# Zymomonas mobilis ZMO1607 Septum formation initiator

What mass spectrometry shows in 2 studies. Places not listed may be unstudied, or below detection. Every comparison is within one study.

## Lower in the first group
oxygen exposure for 15 min vs anaerobic time zero — Zymomonas mobilis ZM4 cultures in minimal glucose medium — 1.6x (n=3)
oxygen exposure for 120 min vs anaerobic time zero — Zymomonas mobilis ZM4 cultures in minimal glucose medium — 2.6x (n=3)
ammonium-limited shift to N2 fixation (1 h) vs ammonium-replete control at 1 h — anaerobic minimal-medium cultures of Zymomonas mobilis ZM4 grown on glucose — 3x (n=2)
ammonium-limited shift to N2 fixation (2 h) vs ammonium-replete control at 2 h — anaerobic minimal-medium cultures of Zymomonas mobilis ZM4 grown on glucose — 7.2x (n=2)